## Rattus norvegicus Pcdh8, Protocadherin-8

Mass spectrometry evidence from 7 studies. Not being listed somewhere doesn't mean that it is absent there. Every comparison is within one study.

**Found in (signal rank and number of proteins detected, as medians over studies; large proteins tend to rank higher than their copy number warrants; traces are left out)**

- lateral septum: #2300 of 3800 (1 study)
- cortical neurons: #2800 of 4700 (1 study)
- frontal cortex: #4600 of 6700 (1 study)
- hippocampus: #5000 of 8000 (3 studies, 3500 to 5500)

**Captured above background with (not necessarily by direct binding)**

- pull-downs from primary rat cortical neuron cultures | Lys63-ubiquitin pull-down vs control pull-down | 29× (n=3)